gnsb N-acetylglucosamine-6-sulfatase in Danio rerio

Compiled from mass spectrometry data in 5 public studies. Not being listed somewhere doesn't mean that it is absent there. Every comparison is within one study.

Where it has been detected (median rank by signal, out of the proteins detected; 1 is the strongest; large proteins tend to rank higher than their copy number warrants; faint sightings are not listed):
• gastrointestinal tract: rank 87 of 1700 (1 study)
• larval trunk: rank 1600 of 5700 (1 study)
• embryo: rank 2200 of 3800 (1 study)
• PAC2 cells: rank 4000 of 6400 (1 study)

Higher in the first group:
• whole eyes of adult zebrafish | bbs1 knockout vs wild type | quantified only in bbs1 knockout (n=4)
• zebrafish PAC2 embryonic cell line cultured cells | day 14 (stationary phase) vs day 8 (exponential phase) | 1.8× (n=4)
• zebrafish PAC2 embryonic cell line cultured cells | day 28 (late stationary phase) vs day 4 (early exponential phase) | 2.3× (n=3)